== Protein abundance in Arabidopsis thaliana Col-0 seedlings colonized by Actinacidiphila bryophytorum (1 to 392 of 2354) ==

Seeds of wild-type Arabidopsis thaliana Col-0 were inoculated with Actinacidiphila bryophytorum DSM 42138 (formerly Streptomyces bryophytorum), a filamentous actinobacterium that colonizes the plant. Seedlings were grown in vitro for 24 days and whole seedlings were ground for protein measurement.

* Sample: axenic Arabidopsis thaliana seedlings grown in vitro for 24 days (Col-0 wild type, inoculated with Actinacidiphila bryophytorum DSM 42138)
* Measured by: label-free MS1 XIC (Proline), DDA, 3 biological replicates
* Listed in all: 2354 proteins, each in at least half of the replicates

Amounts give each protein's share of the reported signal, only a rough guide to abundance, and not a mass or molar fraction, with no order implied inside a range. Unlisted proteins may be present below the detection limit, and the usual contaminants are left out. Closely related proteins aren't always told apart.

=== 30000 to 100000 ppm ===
gene name	protein
rbcL	Ribulose bisphosphate carboxylase large chain
RBCS-1A	Ribulose bisphosphate carboxylase small subunit 1A, chloroplastic
RBCS-1B	Ribulose bisphosphate carboxylase small subunit 1B, chloroplastic
RBCS-2B	Ribulose bisphosphate carboxylase small subunit 2B, chloroplastic

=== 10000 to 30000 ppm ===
gene name	protein
atpA	ATP synthase subunit alpha, chloroplastic
atpB	ATP synthase subunit beta, chloroplastic
FBA2	Fructose-bisphosphate aldolase 2, chloroplastic
GAPA1	Glyceraldehyde-3-phosphate dehydrogenase GAPA1, chloroplastic
PGK1	Phosphoglycerate kinase 1, chloroplastic
RCA	Ribulose bisphosphate carboxylase/oxygenase activase, chloroplastic

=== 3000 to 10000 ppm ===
gene name	protein name
AAC1	ADP,ATP carrier protein 1, mitochondrial
At1g07920	GTP binding Elongation factor Tu family protein
At1g56190	Phosphoglycerate kinase 2, chloroplastic
At3g55800	Sedoheptulose-1,7-bisphosphatase, chloroplastic
At5g08670	ATP synthase subunit beta-1, mitochondrial
ATPC1	ATP synthase gamma chain 1, chloroplastic
BCA1	Beta carbonic anhydrase 1, chloroplastic
BCA2	Beta carbonic anhydrase 2, chloroplastic
CAT2	Catalase-2
CAT3	Catalase-3
CPN60A1	Chaperonin 60 subunit alpha 1, chloroplastic
CPN60B1	Chaperonin 60 subunit beta 1, chloroplastic
CPN60B2	Chaperonin 60 subunit beta 2, chloroplastic
CPN60B3	Chaperonin 60 subunit beta 3, chloroplastic
CSP41B	Chloroplast stem-loop binding protein of 41 kDa b, chloroplastic
CYP20-3	Peptidyl-prolyl cis-trans isomerase CYP20-3, chloroplastic
FBA1	Fructose-bisphosphate aldolase 1, chloroplastic
FBA8	Fructose-bisphosphate aldolase 8, cytosolic
GAPA2	Glyceraldehyde-3-phosphate dehydrogenase GAPA2, chloroplastic
GAPB	Glyceraldehyde-3-phosphate dehydrogenase GAPB, chloroplastic
GAPC1	Glyceraldehyde-3-phosphate dehydrogenase GAPC1, cytosolic
GAPC2	Glyceraldehyde-3-phosphate dehydrogenase GAPC2, cytosolic
GGAT1	Glutamate--glyoxylate aminotransferase 1
GLO1	Glycolate oxidase 1
GLO2	Glycolate oxidase 2
GLU1	Ferredoxin-dependent glutamate synthase 1, chloroplastic/mitochondrial
LHCB1.3	Chlorophyll a-b binding protein 1, chloroplastic
LHCB2.2	Chlorophyll a-b binding protein 2.2, chloroplastic
LHCB2.4	Chlorophyll a-b binding protein 2.4, chloroplastic
LHCB4.1	Chlorophyll a-b binding protein CP29.1, chloroplastic
LHCB5	Chlorophyll a-b binding protein CP26, chloroplastic
MS1	5-methyltetrahydropteroyltriglutamate--homocysteine methyltransferase 1
MS2	5-methyltetrahydropteroyltriglutamate--homocysteine methyltransferase 2
psaD1	Photosystem I reaction center subunit II-1, chloroplastic
PSAD2	Photosystem I reaction center subunit II-2, chloroplastic
PSAF	Photosystem I reaction center subunit III, chloroplastic
psbB	Photosystem II CP47 reaction center protein
psbC	Photosystem II CP43 reaction center protein
PSBO1	Oxygen-evolving enhancer protein 1-1, chloroplastic
PSBO2	Oxygen-evolving enhancer protein 1-2, chloroplastic
PSBS	Photosystem II 22 kDa protein, chloroplastic
SAHH1	Adenosylhomocysteinase 1
SHM1	Serine hydroxymethyltransferase 1, mitochondrial
TGG1	Myrosinase 1
TKL-1	Transketolase-1, chloroplastic
TUFA	Elongation factor Tu, chloroplastic

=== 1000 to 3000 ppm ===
gene	name
AAC2	ADP,ATP carrier protein 2, mitochondrial
AAC3	ADP,ATP carrier protein 3, mitochondrial
AGT1	Serine--glyoxylate aminotransferase
APS1	ATP sulfurylase 1, chloroplastic
ASP5	Aspartate aminotransferase, chloroplastic
At1g32060	Phosphoribulokinase, chloroplastic
At1g53240	Malate dehydrogenase 1, mitochondrial
At2g07698	ATPase, F1 complex, alpha subunit protein
At2g10940	Bifunctional inhibitor/lipid-transfer protein/seed storage 2S albumin superfamily protein
At2g33210	Chaperonin CPN60-like 1, mitochondrial
At2g37660	Uncharacterized protein At2g37660, chloroplastic
At3g58610	Ketol-acid reductoisomerase, chloroplastic
At5g06290	2-Cys peroxiredoxin BAS1-like, chloroplastic
ATPD	ATP synthase subunit delta, chloroplastic
atpF	ATP synthase subunit b, chloroplastic
BGLU23	Beta-glucosidase 23
CAS	Calcium sensing receptor, chloroplastic
CAT1	Catalase-1
CICDH	Cytosolic isocitrate dehydrogenase [NADP]
CLPC1	Chaperone protein ClpC1, chloroplastic
CLPC2	Chaperone protein ClpC2, chloroplastic
CP29A	29 kDa ribonucleoprotein, chloroplastic
CP29B	RNA-binding protein CP29B, chloroplastic
CPEFG	Elongation factor G, chloroplastic
CPN20	20 kDa chaperonin, chloroplastic
CPN60	Chaperonin CPN60, mitochondrial
CTIMC	Triosephosphate isomerase, cytosolic
DJ1A	Protein DJ-1 homolog A
EIF4A1	Eukaryotic initiation factor 4A-1
ENO2	Bifunctional enolase 2/transcriptional activator
ESM1	GDSL esterase/lipase ESM1
FBA3	Fructose-bisphosphate aldolase 3, chloroplastic
FBA4	Fructose-bisphosphate aldolase 4, cytosolic
FBA5	Fructose-bisphosphate aldolase 5, cytosolic
FBA6	Fructose-bisphosphate aldolase 6, cytosolic
FTSH1	ATP-dependent zinc metalloprotease FTSH 1, chloroplastic
FTSH2	ATP-dependent zinc metalloprotease FTSH 2, chloroplastic
FTSH5	ATP-dependent zinc metalloprotease FTSH 5, chloroplastic
GDCST	Aminomethyltransferase, mitochondrial
GGAT2	Glutamate--glyoxylate aminotransferase 2
GLDP1	Glycine dehydrogenase (decarboxylating) 1, mitochondrial
GLDP2	Glycine dehydrogenase (decarboxylating) 2, mitochondrial
GLN2	Glutamine synthetase, chloroplastic/mitochondrial
GRF1	14-3-3-like protein GF14 chi
GRF2	14-3-3-like protein GF14 omega
GRF3	14-3-3-like protein GF14 psi
GRF4	14-3-3-like protein GF14 phi
GRF5	14-3-3-like protein GF14 upsilon
GRF6	14-3-3-like protein G-BOX factor 14 lambda
GRF8	14-3-3-like protein G-BOX factor 14 kappa
GSA1	Glutamate-1-semialdehyde 2,1-aminomutase 1, chloroplastic
GSA2	Glutamate-1-semialdehyde 2,1-aminomutase 2, chloroplastic
GSTF2	Glutathione S-transferase F2
GSTF8	Glutathione S-transferase F8, chloroplastic
GSTF9	Glutathione S-transferase F9
HPR	Glycerate dehydrogenase HPR, peroxisomal
HSP70-1	Heat shock 70 kDa protein 1
HSP70-2	Heat shock 70 kDa protein 2
HSP70-3	Heat shock 70 kDa protein 3
HSP70-6	Heat shock 70 kDa protein 6, chloroplastic
HSP70-7	Heat shock 70 kDa protein 7, chloroplastic
HSP90-2	Heat shock protein 90-2
HSP90-3	Heat shock protein 90-3
LFNR1	Ferredoxin--NADP reductase, leaf isozyme 1, chloroplastic
LFNR2	Ferredoxin--NADP reductase, leaf isozyme 2, chloroplastic
LHCA3	Photosystem I chlorophyll a/b-binding protein 3-1, chloroplastic
LHCA4	Chlorophyll a-b binding protein 4, chloroplastic
LHCB4.2	Chlorophyll a-b binding protein CP29.2, chloroplastic
LOS1	Elongation factor 2
MDAR1	Monodehydroascorbate reductase 1, peroxisomal
MDH1	Malate dehydrogenase 1, cytoplasmic
METK4	S-adenosylmethionine synthase 4
petA	Cytochrome f
petB	Cytochrome b6
PGK3	Phosphoglycerate kinase 3, cytosolic
PMDH2	Malate dehydrogenase 2, peroxisomal
PPC2	Phosphoenolpyruvate carboxylase 2
PRXIIE	Peroxiredoxin-2E, chloroplastic
PSAN	Photosystem I reaction center subunit N, chloroplastic
psbA	Photosystem II protein D1
psbD	Photosystem II D2 protein
PSBP1	Oxygen-evolving enhancer protein 2-1, chloroplastic
PSBQ1	Oxygen-evolving enhancer protein 3-1, chloroplastic
PSBQ2	Oxygen-evolving enhancer protein 3-2, chloroplastic
RPL12A	Large ribosomal subunit protein uL11z
RPL12B	Large ribosomal subunit protein uL11y
RPL18C	Large ribosomal subunit protein eL18x
RPL4A	Large ribosomal subunit protein uL4z
RPL4D	Large ribosomal subunit protein uL4y
RPL8A	Large ribosomal subunit protein uL2z
RPL8C	Large ribosomal subunit protein uL2x
RPS1	Small ribosomal subunit protein bS1c
RPS16C	Small ribosomal subunit protein uS9x
RPS4A	Small ribosomal subunit protein eS4z
RPS4D	Small ribosomal subunit protein eS4x
RPS5A	Small ribosomal subunit protein uS7z
RPS5B	Small ribosomal subunit protein uS7y
RPS6B	Small ribosomal subunit protein eS6y
RPSaA	Small ribosomal subunit protein uS2z
SAHH2	Adenosylhomocysteinase 2
SHM2	Serine hydroxymethyltransferase 2, mitochondrial
TGG2	Myrosinase 2
THF1	Protein THYLAKOID FORMATION 1, chloroplastic
TIF4A-2	Eukaryotic initiation factor 4A-2
TIM	Triosephosphate isomerase, chloroplastic
VHA-A	V-type proton ATPase catalytic subunit A

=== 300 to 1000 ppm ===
symbol	description	matched species
AAE3	Oxalate--CoA ligase	Arabidopsis thaliana
ACO2	1-aminocyclopropane-1-carboxylate oxidase 2	Arabidopsis thaliana
ACT11	Actin-11	Arabidopsis thaliana
ACT2	Actin-2	Arabidopsis thaliana
ACT7	Actin-7	Arabidopsis thaliana
ADG2	Glucose-1-phosphate adenylyltransferase large subunit 1, chloroplastic	Arabidopsis thaliana
ADH2	Alcohol dehydrogenase class-3	Arabidopsis thaliana
ADK1	Adenosine kinase 1	Arabidopsis thaliana
ADK2	Adenosine kinase 2	Arabidopsis thaliana
ALDH2B4	Aldehyde dehydrogenase family 2 member B4, mitochondrial	Arabidopsis thaliana
ANN1	Annexin D1	Arabidopsis thaliana
AOR	NADPH-dependent alkenal/one oxidoreductase, chloroplastic	Arabidopsis thaliana
APX1	L-ascorbate peroxidase 1, cytosolic	Arabidopsis thaliana
ARP1	Large ribosomal subunit protein uL3z	Arabidopsis thaliana
ASP3	Aspartate aminotransferase 3, chloroplastic	Arabidopsis thaliana
At1g04820	tubulin alpha-4 chain	Arabidopsis thaliana
At1g07660	Histone H4	Arabidopsis thaliana
At1g09640	Probable elongation factor 1-gamma 1	Arabidopsis thaliana
At1g23190	Probable phosphoglucomutase, cytoplasmic 1	Arabidopsis thaliana
At1g33590	Leucine-rich repeat (LRR) family protein	Arabidopsis thaliana
At1g52740	Probable histone H2A variant 3	Arabidopsis thaliana
At1g54780	UPF0603 protein At1g54780, chloroplastic	Arabidopsis thaliana
At1g57720	Probable elongation factor 1-gamma 2	Arabidopsis thaliana
At1g70730	Probable phosphoglucomutase, cytoplasmic 2	Arabidopsis thaliana
At1g78830	EP1-like glycoprotein 2	Arabidopsis thaliana
At2g28720	Histone H2B.3	Arabidopsis thaliana
At2g38810	Probable histone H2A variant 2	Arabidopsis thaliana
At3g15020	Malate dehydrogenase 2, mitochondrial	Arabidopsis thaliana
At3g47520	Malate dehydrogenase, chloroplastic	Arabidopsis thaliana
At4g32260	ATPase, F0 complex, subunit B/B', bacterial/chloroplast	Arabidopsis thaliana
At5g02240	Uncharacterized protein At5g02240	Arabidopsis thaliana
At5g27670	Probable histone H2A.5	Arabidopsis thaliana
At5g28840	GDP-mannose 3,5-epimerase	Arabidopsis thaliana
At5g59870	Probable histone H2A.7	Arabidopsis thaliana
atpE	ATP synthase epsilon chain, chloroplastic	Arabidopsis thaliana
atpI	ATP synthase subunit a, chloroplastic	Arabidopsis thaliana
AVP1	Pyrophosphate-energized vacuolar membrane proton pump 1	Arabidopsis thaliana
BAS1	2-Cys peroxiredoxin BAS1, chloroplastic	Arabidopsis thaliana
BGLU21	Beta-glucosidase 21	Arabidopsis thaliana
BGLU22	Beta-glucosidase 22	Arabidopsis thaliana
BIP1	Heat shock 70 kDa protein BIP1	Arabidopsis thaliana
BIP2	Heat shock 70 kDa protein BIP2	Arabidopsis thaliana
BXL1	Beta-D-xylosidase 1	Arabidopsis thaliana
BXL4	Beta-D-xylosidase 4	Arabidopsis thaliana
CBBY	CBBY-like protein	Arabidopsis thaliana
CDC48A	Cell division control protein 48 homolog A	Arabidopsis thaliana
CDSP32	Thioredoxin-like protein CDSP32, chloroplastic	Arabidopsis thaliana
CFBP1	Fructose-1,6-bisphosphatase 1, chloroplastic	Arabidopsis thaliana
CHLI1	Magnesium-chelatase subunit ChlI-1, chloroplastic	Arabidopsis thaliana
CHLI2	Magnesium-chelatase subunit ChlI-2, chloroplastic	Arabidopsis thaliana
CHLP	Geranylgeranyl diphosphate reductase, chloroplastic	Arabidopsis thaliana
CLPP4	ATP-dependent Clp protease proteolytic subunit 4, chloroplastic	Arabidopsis thaliana
CP31A	31 kDa ribonucleoprotein, chloroplastic	Arabidopsis thaliana
CPN10-2	10 kDa chaperonin 2, chloroplastic	Arabidopsis thaliana
CRD1	Magnesium-protoporphyrin IX monomethyl ester [oxidative] cyclase, chloroplastic	Arabidopsis thaliana
CSP41A	Chloroplast stem-loop binding protein of 41 kDa a, chloroplastic	Arabidopsis thaliana
CYFBP	Fructose-1,6-bisphosphatase, cytosolic	Arabidopsis thaliana
CYP18-4	Peptidyl-prolyl cis-trans isomerase CYP18-4	Arabidopsis thaliana
CYP19-1	Peptidyl-prolyl cis-trans isomerase CYP19-1	Arabidopsis thaliana
CYSC1	Bifunctional L-3-cyanoalanine synthase/cysteine synthase C1, mitochondrial	Arabidopsis thaliana
dnaK	Chaperone protein DnaK	Actinacidiphila bryophytorum
ELF5A-2	Eukaryotic translation initiation factor 5A-2	Arabidopsis thaliana
FDH1	Formate dehydrogenase, chloroplastic/mitochondrial	Arabidopsis thaliana
FTSH8	ATP-dependent zinc metalloprotease FTSH 8, chloroplastic	Arabidopsis thaliana
GDH1	Glutamate dehydrogenase 1	Arabidopsis thaliana
GDH2	Glutamate dehydrogenase 2	Arabidopsis thaliana
GER3	Germin-like protein subfamily 3 member 3	Arabidopsis thaliana
GLN1-2	Glutamine synthetase cytosolic isozyme 1-2	Arabidopsis thaliana
GLX1	Lactoylglutathione lyase GLX1	Arabidopsis thaliana
GLYK	D-glycerate 3-kinase, chloroplastic	Arabidopsis thaliana
GPX1	Phospholipid hydroperoxide glutathione peroxidase 1, chloroplastic	Arabidopsis thaliana
GPX6	Probable phospholipid hydroperoxide glutathione peroxidase 6, mitochondrial	Arabidopsis thaliana
GRF9	14-3-3-like protein GF14 mu	Arabidopsis thaliana
GSTF10	Glutathione S-transferase F10	Arabidopsis thaliana
GSTU19	Glutathione S-transferase U19	Arabidopsis thaliana
HCF136	Photosystem II stability/assembly factor HCF136, chloroplastic	Arabidopsis thaliana
HEMB1	Delta-aminolevulinic acid dehydratase 1, chloroplastic	Arabidopsis thaliana
HEMC	Porphobilinogen deaminase, chloroplastic	Arabidopsis thaliana
HSP90-5	Heat shock protein 90-5, chloroplastic	Arabidopsis thaliana
ICDH	Peroxisomal isocitrate dehydrogenase [NADP]	Arabidopsis thaliana
LAP1	Leucine aminopeptidase 1	Arabidopsis thaliana
LAP2	Leucine aminopeptidase 2, chloroplastic	Arabidopsis thaliana
LHCA2	Photosystem I chlorophyll a/b-binding protein 2, chloroplastic	Arabidopsis thaliana
LHCB3	Chlorophyll a-b binding protein 3, chloroplastic	Arabidopsis thaliana
LOX2	Lipoxygenase 2, chloroplastic	Arabidopsis thaliana
LPD1	Dihydrolipoyl dehydrogenase 1, mitochondrial	Arabidopsis thaliana
LPD2	Dihydrolipoyl dehydrogenase 2, mitochondrial	Arabidopsis thaliana
LTP1	Non-specific lipid-transfer protein 1	Arabidopsis thaliana
MDAR2	Monodehydroascorbate reductase 2	Arabidopsis thaliana
MDAR5	Monodehydroascorbate reductase, chloroplastic/mitochondrial	Arabidopsis thaliana
METK3	S-adenosylmethionine synthase 3	Arabidopsis thaliana
MPA1	Puromycin-sensitive aminopeptidase	Arabidopsis thaliana
NDK1	Nucleoside diphosphate kinase 1	Arabidopsis thaliana
NIR1	Ferredoxin--nitrite reductase, chloroplastic	Arabidopsis thaliana
NIT1	Nitrilase 1	Arabidopsis thaliana
OASA1	Cysteine synthase 1	Arabidopsis thaliana
OASB	Cysteine synthase, chloroplastic/chromoplastic	Arabidopsis thaliana
OPR1	12-oxophytodienoate reductase 1	Arabidopsis thaliana
PAE7	Pectin acetylesterase 7	Arabidopsis thaliana
PAP1	Probable plastid-lipid-associated protein 1, chloroplastic	Arabidopsis thaliana
PAP2	Probable plastid-lipid-associated protein 2, chloroplastic	Arabidopsis thaliana
PAP6	Plastid-lipid-associated protein 6, chloroplastic	Arabidopsis thaliana
PATL1	Patellin-1	Arabidopsis thaliana
PDH2	Pyruvate dehydrogenase E1 component subunit beta-1, mitochondrial	Arabidopsis thaliana
PDX11	Pyridoxal 5'-phosphate synthase subunit PDX1.1	Arabidopsis thaliana
PDX13	Pyridoxal 5'-phosphate synthase subunit PDX1.3	Arabidopsis thaliana
petC	Cytochrome b6-f complex iron-sulfur subunit, chloroplastic	Arabidopsis thaliana
PETs	Polyprotein of EF-Ts, chloroplastic	Arabidopsis thaliana
PGD1	6-phosphogluconate dehydrogenase, decarboxylating 1, chloroplastic	Arabidopsis thaliana
PGD2	6-phosphogluconate dehydrogenase, decarboxylating 2	Arabidopsis thaliana
PGD3	6-phosphogluconate dehydrogenase, decarboxylating 3, chloroplastic	Arabidopsis thaliana
PGDH1	D-3-phosphoglycerate dehydrogenase 1, chloroplastic	Arabidopsis thaliana
PGM1	2,3-bisphosphoglycerate-independent phosphoglycerate mutase 1	Arabidopsis thaliana
PGMP	Phosphoglucomutase, chloroplastic	Arabidopsis thaliana
PLDALPHA1	Phospholipase D alpha 1	Arabidopsis thaliana
PME3	Pectinesterase/pectinesterase inhibitor 3	Arabidopsis thaliana
PPA6	Soluble inorganic pyrophosphatase 6, chloroplastic	Arabidopsis thaliana
PPC1	Phosphoenolpyruvate carboxylase 1	Arabidopsis thaliana
PPC3	Phosphoenolpyruvate carboxylase 3	Arabidopsis thaliana
PREP1	Presequence protease 1, chloroplastic/mitochondrial	Arabidopsis thaliana
PRXQ	Peroxiredoxin Q, chloroplastic	Arabidopsis thaliana
psaA	Photosystem I P700 chlorophyll a apoprotein A1	Arabidopsis thaliana
psaB	Photosystem I P700 chlorophyll a apoprotein A2	Arabidopsis thaliana
PSAE1	Photosystem I reaction center subunit IV A, chloroplastic	Arabidopsis thaliana
PSAE2	Photosystem I reaction center subunit IV B, chloroplastic	Arabidopsis thaliana
PSAG	Photosystem I reaction center subunit V, chloroplastic	Arabidopsis thaliana
PSAK	Photosystem I reaction center subunit psaK, chloroplastic	Arabidopsis thaliana
PSAL	Photosystem I reaction center subunit XI, chloroplastic	Arabidopsis thaliana
PSRP2	Small ribosomal subunit protein cS22	Arabidopsis thaliana
PTAC16	Protein PLASTID TRANSCRIPTIONALLY ACTIVE 16, chloroplastic	Arabidopsis thaliana
RACK1A	Small ribosomal subunit protein RACK1z	Arabidopsis thaliana
RAN1	GTP-binding nuclear protein Ran-1	Arabidopsis thaliana
RBG7	Glycine-rich RNA-binding protein 7	Arabidopsis thaliana
RBG8	Glycine-rich RNA-binding protein 8	Arabidopsis thaliana
RD21A	Cysteine proteinase RD21A	Arabidopsis thaliana
RGP1	UDP-arabinopyranose mutase 1	Arabidopsis thaliana
RGP2	UDP-arabinopyranose mutase 2	Arabidopsis thaliana
RH3	DEAD-box ATP-dependent RNA helicase 3, chloroplastic	Arabidopsis thaliana
RPI3	Probable ribose-5-phosphate isomerase 3, chloroplastic	Arabidopsis thaliana
RPL1	Large ribosomal subunit protein uL1c	Arabidopsis thaliana
RPL10	Large ribosomal subunit protein uL10c	Arabidopsis thaliana
RPL10A	Large ribosomal subunit protein uL16z	Arabidopsis thaliana
RPL10C	Large ribosomal subunit protein uL16x	Arabidopsis thaliana
RPL11	Large ribosomal subunit protein uL11c	Arabidopsis thaliana
RPL11A	Large ribosomal subunit protein uL5z	Arabidopsis thaliana
RPL13AB	Large ribosomal subunit protein uL13y	Arabidopsis thaliana
RPL14A	Large ribosomal subunit protein eL14z	Arabidopsis thaliana
RPL14B	Large ribosomal subunit protein eL14y	Arabidopsis thaliana
RPL17A	Large ribosomal subunit protein uL22z	Arabidopsis thaliana
RPL17B	Large ribosomal subunit protein uL22y	Arabidopsis thaliana
RPL18AB	Large ribosomal subunit protein eL20y	Arabidopsis thaliana
RPL18B	Large ribosomal subunit protein eL18y	Arabidopsis thaliana
rpl2-A	Large ribosomal subunit protein uL2cz/uL2cy	Arabidopsis thaliana
RPL21A	Large ribosomal subunit protein eL21z/eL21y	Arabidopsis thaliana
RPL22B	Large ribosomal subunit protein eL22z	Arabidopsis thaliana
RPL23A	Large ribosomal subunit protein uL14x/uL14z/uL14y	Arabidopsis thaliana
RPL23AA	Large ribosomal subunit protein uL23z	Arabidopsis thaliana
RPL32A	Large ribosomal subunit protein eL32z	Arabidopsis thaliana
RPL34A	Large ribosomal subunit protein eL34z	Arabidopsis thaliana
RPL35A	Large ribosomal subunit protein uL29z	Arabidopsis thaliana
RPL35B	Large ribosomal subunit protein uL29y	Arabidopsis thaliana
RPL35D	Large ribosomal subunit protein uL29w	Arabidopsis thaliana
RPL3A	Large ribosomal subunit protein uL3c	Arabidopsis thaliana
RPL4	Large ribosomal subunit protein uL4c	Arabidopsis thaliana
RPL5	Large ribosomal subunit protein uL5c	Arabidopsis thaliana
RPL5A	Large ribosomal subunit protein uL18z	Arabidopsis thaliana
RPL5B	Large ribosomal subunit protein uL18y	Arabidopsis thaliana
RPL6	Large ribosomal subunit protein uL6c	Arabidopsis thaliana
RPL6A	Large ribosomal subunit protein eL6z	Arabidopsis thaliana
RPL6C	Large ribosomal subunit protein eL6x	Arabidopsis thaliana
RPL7AA	Large ribosomal subunit protein eL8z	Arabidopsis thaliana
RPL7AB	Large ribosomal subunit protein eL8y	Arabidopsis thaliana
RPL7B	Large ribosomal subunit protein uL30y	Arabidopsis thaliana
RPL7C	Large ribosomal subunit protein uL30x	Arabidopsis thaliana
RPL9	Large ribosomal subunit protein bL9c	Arabidopsis thaliana
RPL9B	Large ribosomal subunit protein uL6z/uL6y	Arabidopsis thaliana
RPP0B	Large ribosomal subunit protein uL10y	Arabidopsis thaliana
RPP0C	Large ribosomal subunit protein uL10x	Arabidopsis thaliana
RPS13A	Small ribosomal subunit protein uS15z	Arabidopsis thaliana
RPS13B	Small ribosomal subunit protein uS15y	Arabidopsis thaliana
RPS14A	Small ribosomal subunit protein uS11z	Arabidopsis thaliana
RPS14B	Small ribosomal subunit protein uS11y	Arabidopsis thaliana
RPS14C	Small ribosomal subunit protein uS11x	Arabidopsis thaliana
RPS15AA	Small ribosomal subunit protein uS8z/uS8w	Arabidopsis thaliana
RPS16A	Small ribosomal subunit protein uS9z	Arabidopsis thaliana
RPS18A	Small ribosomal subunit protein uS13z/uS13y/uS13x	Arabidopsis thaliana
rps2	Small ribosomal subunit protein uS2c	Arabidopsis thaliana
RPS20A	Small ribosomal subunit protein uS10z/uS10x	Arabidopsis thaliana
RPS27AB	Ubiquitin-ribosomal protein eS31y fusion protein	Arabidopsis thaliana
RPS2A	Small ribosomal subunit protein uS5z	Arabidopsis thaliana
RPS2C	Small ribosomal subunit protein uS5x	Arabidopsis thaliana
rps3	Small ribosomal subunit protein uS3c	Arabidopsis thaliana
RPS3A	Small ribosomal subunit protein uS3z	Arabidopsis thaliana
RPS3AA	Small ribosomal subunit protein eS1z	Arabidopsis thaliana
RPS3AB	Small ribosomal subunit protein eS1y	Arabidopsis thaliana
RPS3B	Small ribosomal subunit protein uS3y	Arabidopsis thaliana
RPS3C	Small ribosomal subunit protein uS3x	Arabidopsis thaliana
rps4	Small ribosomal subunit protein uS4c	Arabidopsis thaliana
rps5	Small ribosomal subunit protein uS5c	Arabidopsis thaliana
RPS6A	Small ribosomal subunit protein eS6z	Arabidopsis thaliana
rps7-A	Small ribosomal subunit protein uS7cz/uS7cy	Arabidopsis thaliana
RPS7B	Small ribosomal subunit protein eS7y	Arabidopsis thaliana
RPS7C	Small ribosomal subunit protein eS7x	Arabidopsis thaliana
RPS8A	Small ribosomal subunit protein eS8z	Arabidopsis thaliana
RUB1	Ubiquitin-NEDD8-like protein RUB1	Arabidopsis thaliana
SAM1	S-adenosylmethionine synthase 1	Arabidopsis thaliana
SAM2	S-adenosylmethionine synthase 2	Arabidopsis thaliana
SHM4	Serine hydroxymethyltransferase 4	Arabidopsis thaliana
SIR	Assimilatory sulfite reductase (ferredoxin), chloroplastic	Arabidopsis thaliana
STR4	Rhodanese-like domain-containing protein 4, chloroplastic	Arabidopsis thaliana
TCTP1	Translationally-controlled tumor protein 1	Arabidopsis thaliana
THI1	Thiamine thiazole synthase, chloroplastic	Arabidopsis thaliana
TIF4A-3	Eukaryotic initiation factor 4A-3	Arabidopsis thaliana
TIG	Trigger factor-like protein TIG, Chloroplastic	Arabidopsis thaliana
TL17	Thylakoid lumenal 17.4 kDa protein, chloroplastic	Arabidopsis thaliana
TL29	Thylakoid lumenal 29 kDa protein, chloroplastic	Arabidopsis thaliana
TPP2	Tripeptidyl-peptidase 2	Arabidopsis thaliana
TPT	Triose phosphate/phosphate translocator TPT, chloroplastic	Arabidopsis thaliana
TUBA6	Tubulin alpha-6 chain	Arabidopsis thaliana
TUBB4	Tubulin beta-4 chain	Arabidopsis thaliana
TUBB5	Tubulin beta-5 chain	Arabidopsis thaliana
TUBB6	Tubulin beta-6 chain	Arabidopsis thaliana
TUBB8	Tubulin beta-8 chain	Arabidopsis thaliana
TUBB9	Tubulin beta-9 chain	Arabidopsis thaliana
UGP1	UTP--glucose-1-phosphate uridylyltransferase 1	Arabidopsis thaliana
UGP2	UTP--glucose-1-phosphate uridylyltransferase 2	Arabidopsis thaliana
VDAC1	Mitochondrial outer membrane protein porin 1	Arabidopsis thaliana
VHA-B2	V-type proton ATPase subunit B2	Arabidopsis thaliana
VHA-B3	V-type proton ATPase subunit B3	Arabidopsis thaliana
VHA-E1	V-type proton ATPase subunit E1	Arabidopsis thaliana

The most abundant proteins are those of photosynthetic carbon fixation and light harvesting, led by Rubisco, Rubisco activase and chloroplast ATP synthase.